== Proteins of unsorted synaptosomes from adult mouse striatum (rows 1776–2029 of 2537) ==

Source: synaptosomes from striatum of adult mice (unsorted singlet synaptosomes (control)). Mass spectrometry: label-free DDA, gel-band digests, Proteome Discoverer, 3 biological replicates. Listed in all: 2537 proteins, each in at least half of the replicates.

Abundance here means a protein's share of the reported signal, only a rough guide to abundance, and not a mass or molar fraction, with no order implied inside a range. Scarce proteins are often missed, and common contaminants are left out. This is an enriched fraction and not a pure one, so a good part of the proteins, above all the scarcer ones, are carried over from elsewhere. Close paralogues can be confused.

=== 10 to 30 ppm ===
Abcg2 Broad substrate specificity ATP-binding cassette transporter ABCG2
Abhd6 Monoacylglycerol lipase ABHD6
Acot11 Acyl-coenzyme A thioesterase 11
Alad Delta-aminolevulinic acid dehydratase
AMY1A
Araf Serine/threonine-protein kinase A-Raf
Arf6 ADP-ribosylation factor 6
Asic1 Acid-sensing ion channel 1
Aspa Aspartoacylase
Atg3 Ubiquitin-like-conjugating enzyme ATG3
Atp9a Probable phospholipid-transporting ATPase IIA
Atpaf1 ATP synthase mitochondrial F1 complex assembly factor 1
C1ql3 Complement C1q-like protein 3
C2cd4c C2 calcium-dependent domain-containing protein 4C
Camk1d Calcium/calmodulin-dependent protein kinase type 1D
Capn1 Calpain-1 catalytic subunit
Carm1 Histone-arginine methyltransferase CARM1
Celsr2 Cadherin EGF LAG seven-pass G-type receptor 2
Cep170 Centrosomal protein of 170 kDa
Chp1 Calcineurin B homologous protein 1
Clybl Citramalyl-CoA lyase, mitochondrial
Cmtm4 CKLF-like MARVEL transmembrane domain-containing protein 4
Coa3 Cytochrome c oxidase assembly factor 3 homolog, mitochondrial
Coa7 Cytochrome c oxidase assembly factor 7
Cyth2 Cytohesin-2
Dap3 Small ribosomal subunit protein mS29
Dock3 Dedicator of cytokinesis protein 3
Dst Dystonin
Eci2 Enoyl-CoA delta isomerase 2
Efnb3 Ephrin-B3
Eif3j2 Eukaryotic translation initiation factor 3 subunit J-B
Eif4e Eukaryotic translation initiation factor 4E
Emd Emerin
Evl Ena/VASP-like protein
Extl2 Exostosin-like 2
Fnbp1 Formin-binding protein 1
Gcdh Glutaryl-CoA dehydrogenase, mitochondrial
Gdpd1 Lysophospholipase D GDPD1
Gfra2 GDNF family receptor alpha-2
Gria4 Glutamate receptor 4
Grpel1 GrpE protein homolog 1, mitochondrial
Hadh Hydroxyacyl-coenzyme A dehydrogenase, mitochondrial
Hebp1 Heme-binding protein 1
Hecw2 E3 ubiquitin-protein ligase HECW2
Hint3 Adenosine 5'-monophosphoramidase HINT3
Iba57 Iron-sulfur cluster assembly factor IBA57, mitochondrial
Ipo9 Importin-9
Iqsec2 IQ motif and SEC7 domain-containing protein 2
Itfg1 T-cell immunomodulatory protein
Kiaa1549 UPF0606 protein KIAA1549
Man2c1 Alpha-mannosidase 2C1
Mapk8 Mitogen-activated protein kinase 8
Mdga2 MAM domain-containing glycosylphosphatidylinositol anchor protein 2
Mrps22 Small ribosomal subunit protein mS22
Mrps27 Small ribosomal subunit protein mS27
Mtmr9 Myotubularin-related protein 9
Ndufa11 NADH dehydrogenase [ubiquinone] 1 alpha subcomplex subunit 11
Ndufaf2 NADH dehydrogenase [ubiquinone] 1 alpha subcomplex assembly factor 2
Nrbp2 Nuclear receptor-binding protein 2
Oga Protein O-GlcNAcase
Paip1 Polyadenylate-binding protein-interacting protein 1
Pam Peptidyl-glycine alpha-amidating monooxygenase
Pdpk1 3-phosphoinositide-dependent protein kinase 1
Pik3c3 Phosphatidylinositol 3-kinase catalytic subunit type 3
Plxna2 Plexin-A2
Pmpcb Mitochondrial-processing peptidase subunit beta
Ppp2cb Serine/threonine-protein phosphatase 2A catalytic subunit beta isoform
Psme1 Proteasome activator complex subunit 1
Ptk2 Focal adhesion kinase 1
Ptprn Receptor-type tyrosine-protein phosphatase-like N
Q8C3W1 Uncharacterized protein C1orf198 homolog
Rab24 Ras-related protein Rab-24
Rack1 Small ribosomal subunit protein RACK1
Rcn1 Reticulocalbin-1
Rps9 Small ribosomal subunit protein uS4
Ruvbl1 RuvB-like 1
Scfd1 Sec1 family domain-containing protein 1
Scn1b Sodium channel regulatory subunit beta-1
Serinc1 Serine incorporator 1
Shroom2 Protein Shroom2
Slc18a3 Vesicular acetylcholine transporter
Slc30a1 Proton-coupled zinc antiporter SLC30A1
Suclg2 Succinate--CoA ligase [GDP-forming] subunit beta, mitochondrial
Timm9 Mitochondrial import inner membrane translocase subunit Tim9
Tln1 Talin-1
Tmem43 Transmembrane protein 43
Ube2d2 Ubiquitin-conjugating enzyme E2 D2
Vamp7 Vesicle-associated membrane protein 7
Vps11 Vacuolar protein sorting-associated protein 11 homolog
Vps33a Vacuolar protein sorting-associated protein 33A
Wdr77 Methylosome protein WDR77

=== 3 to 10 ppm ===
Acaa1a 3-ketoacyl-CoA thiolase A, peroxisomal
Acp6 Lysophosphatidic acid phosphatase type 6
Acsl3 Fatty acid CoA ligase Acsl3
Adgrl2 Adhesion G protein-coupled receptor L2
Adprh ADP-ribosylhydrolase ARH1
Agpat1 1-acyl-sn-glycerol-3-phosphate acyltransferase alpha
Agpat5 1-acyl-sn-glycerol-3-phosphate acyltransferase epsilon
Ak2 Adenylate kinase 2, mitochondrial
Akap7 A-kinase anchor protein 7 isoform gamma
Aloxe3 Hydroperoxide isomerase ALOXE3
Apeh Acylamino-acid-releasing enzyme
Aprt Adenine phosphoribosyltransferase
Atg5 Autophagy protein 5
Bag5 BAG family molecular chaperone regulator 5
Bcas3 BCAS3 microtubule associated cell migration factor
Bckdk Branched-chain alpha-ketoacid dehydrogenase kinase
Becn1 Beclin-1
Bles03 UPF0696 protein C11orf68 homolog
Blvrb Flavin reductase (NADPH)
Bmerb1 bMERB domain-containing protein 1
Bmpr2 Bone morphogenetic protein receptor type-2
Bnip3 BCL2/adenovirus E1B 19 kDa protein-interacting protein 3
Cacnb4 Voltage-dependent L-type calcium channel subunit beta-4
Capn5 Calpain-5
Ccdc177 Coiled-coil domain-containing protein 177
Ccdc51 Mitochondrial potassium channel
Chl1 Neural cell adhesion molecule L1-like protein
Clcn6 H(+)/Cl(-) exchange transporter 6
Cldnd1 Claudin domain-containing protein 1
Clip1 CAP-Gly domain-containing linker protein 1
Coasy Bifunctional coenzyme A synthase
Col1a2 Collagen alpha-2(I) chain
Cops7a COP9 signalosome complex subunit 7a
Cpne2 Copine-2
Creld1 Protein disulfide isomerase Creld1
Cryab Alpha-crystallin B chain
Cxadr Coxsackievirus and adenovirus receptor homolog
Dcun1d3 DCN1-like protein 3
Ddx19a ATP-dependent RNA helicase DDX19A
Dmxl1 DmX-like protein 1
Ech1 Delta(3,5)-Delta(2,4)-dienoyl-CoA isomerase, mitochondrial
Eif4b Eukaryotic translation initiation factor 4B
Elmod2 ELMO domain-containing protein 2
Eloc Elongin-C
Enoph1 Enolase-phosphatase E1
Eps15 Epidermal growth factor receptor substrate 15
F3 Tissue factor
Fbxl4 F-box/LRR-repeat protein 4
Flad1 FAD synthase
Ftl1 Ferritin light chain 1
Galk1 Galactokinase
Gatd1 Glutamine amidotransferase-like class 1 domain-containing protein 1
Gba2 Non-lysosomal glucosylceramidase
Gdpd5 Glycerophosphodiester phosphodiesterase domain-containing protein 5
Gga3 ADP-ribosylation factor-binding protein GGA3
Ggps1 Geranylgeranyl pyrophosphate synthase
Gmds GDP-mannose 4,6 dehydratase
Gng3 Guanine nucleotide-binding protein G(I)/G(S)/G(O) subunit gamma-3
Gnl1 Guanine nucleotide-binding protein-like 1
GOLGA7B Golgin subfamily A member 7B
Gpc4 Glypican-4
Gpr52 G-protein coupled receptor 52
Gstz1 Maleylacetoacetate isomerase
Hccs Holocytochrome c-type synthase
Hsdl2 Hydroxysteroid dehydrogenase-like protein 2
Hspbp1 Hsp70-binding protein 1
Ica1 Islet cell autoantigen 1
Isyna1 Inositol-3-phosphate synthase 1
Kcnip4 Kv channel-interacting protein 4
Kcnma1 Calcium-activated potassium channel subunit alpha-1
Kpna3 Importin subunit alpha-4
KRHB2_HUMAN
Lamp2 Lysosome-associated membrane glycoprotein 2
Lhfpl4 LHFPL tetraspan subfamily member 4 protein
Lmbrd2 G-protein coupled receptor-associated protein LMBRD2
Lpcat4 Lysophospholipid acyltransferase LPCAT4
Lrfn4 Leucine-rich repeat and fibronectin type-III domain-containing protein 4
Lrp1b Low-density lipoprotein receptor-related protein 1B
Lrrtm1 Leucine-rich repeat transmembrane neuronal protein 1
Lrrtm4 Leucine-rich repeat transmembrane neuronal protein 4
Lysmd2 LysM and putative peptidoglycan-binding domain-containing protein 2
Magi2 Membrane-associated guanylate kinase, WW and PDZ domain-containing protein 2
Marchf5 E3 ubiquitin-protein ligase MARCHF5
Mcts1 Malignant T-cell-amplified sequence 1
Mlc1 Membrane protein MLC1
Mrpl39 Large ribosomal subunit protein mL39
Mtatp6 ATP synthase F(0) complex subunit a
Mtmr2 Phosphatidylinositol-3,5-bisphosphate 3-phosphatase MTMR2
Nadk2 NAD kinase 2, mitochondrial
Nae1 NEDD8-activating enzyme E1 regulatory subunit
Nck2 Cytoplasmic protein NCK2
Ndufaf5 Arginine-hydroxylase NDUFAF5, mitochondrial
Oxsr1 Serine/threonine-protein kinase OSR1
Pafah1b3 Platelet-activating factor acetylhydrolase IB subunit alpha1
Pcyox1 Prenylcysteine oxidase 1
Pcyox1l Prenylcysteine oxidase 1-like
Pcyt2 Ethanolamine-phosphate cytidylyltransferase
Pex14 Peroxisomal membrane protein PEX14
Pgam5 Serine/threonine-protein phosphatase PGAM5, mitochondrial
Phaf1 Phagosome assembly factor 1
Pik3r1 Phosphatidylinositol 3-kinase regulatory subunit alpha
Pik3r4 Phosphoinositide 3-kinase regulatory subunit 4
Pip4k2c Phosphatidylinositol 5-phosphate 4-kinase type-2 gamma
Pitrm1 Presequence protease, mitochondrial
Plxnb2 Plexin-B2
Pnpla8 Calcium-independent phospholipase A2-gamma
Pof1b Protein POF1B
Pptc7 Protein phosphatase PTC7 homolog
Prkar1b cAMP-dependent protein kinase type I-beta regulatory subunit
Prkcd Protein kinase C delta type
Prmt8 Protein arginine N-methyltransferase 8
Prodh Proline dehydrogenase 1, mitochondrial
Prune2 Protein prune homolog 2
Rab11fip2 Rab11 family-interacting protein 2
Rab12 Ras-related protein Rab-12
Rab30 Ras-related protein Rab-30
Rac3 Ras-related C3 botulinum toxin substrate 3
Ralb Ras-related protein Ral-B
Rasgrp2 RAS guanyl-releasing protein 2
Rcan1 Calcipressin-1
Reps2 RalBP1-associated Eps domain-containing protein 2
Rgs14 Regulator of G-protein signaling 14
Rgs8 Regulator of G-protein signaling 8
Rhog Rho-related GTP-binding protein RhoG
Rmnd1 Required for meiotic nuclear division protein 1 homolog
Rnf141 RING finger protein 141
Rnf214 RING finger protein 214
Rpl27a Large ribosomal subunit protein uL15
Rps2 Small ribosomal subunit protein uS5
Rtcb RNA-splicing ligase RtcB homolog
Sco2 Protein SCO2 homolog, mitochondrial
Scp2 Sterol carrier protein 2
Sdhd Succinate dehydrogenase [ubiquinone] cytochrome b small subunit, mitochondrial
Sgtb Small glutamine-rich tetratricopeptide repeat-containing protein beta
Shmt2 Serine hydroxymethyltransferase, mitochondrial
Slc12a9 Solute carrier family 12 member 9
Slc23a2 Solute carrier family 23 member 2
Slc25a1 Tricarboxylate transport protein, mitochondrial
Slc25a31 ADP/ATP translocase 4
Slc29a1 Equilibrative nucleoside transporter 1
Slc6a6 Sodium- and chloride-dependent taurine transporter
Srgap2 SLIT-ROBO Rho GTPase-activating protein 2
Stub1 E3 ubiquitin-protein ligase CHIP
Susd2 Sushi domain-containing protein 2
Syt5 Synaptotagmin-5
Tamm41 Phosphatidate cytidylyltransferase, mitochondrial
Tbcd Tubulin-specific chaperone D
Tesc Calcineurin B homologous protein 3
Tnpo1 Transportin-1
Traf3 TNF receptor-associated factor 3
Trappc11 Trafficking protein particle complex subunit 11
Trappc4 Trafficking protein particle complex subunit 4
Tsc2 Tuberin
Tsn Translin
Ttc9 Tetratricopeptide repeat protein 9A
Tubal3 Tubulin alpha chain-like 3
Twf2 Twinfilin-2
Uba5 Ubiquitin-like modifier-activating enzyme 5
Ube2k Ubiquitin-conjugating enzyme E2 K
Ube3a Ubiquitin-protein ligase E3A
Usp15 Ubiquitin carboxyl-terminal hydrolase 15
Usp46 Ubiquitin carboxyl-terminal hydrolase 46
Vbp1 Prefoldin subunit 3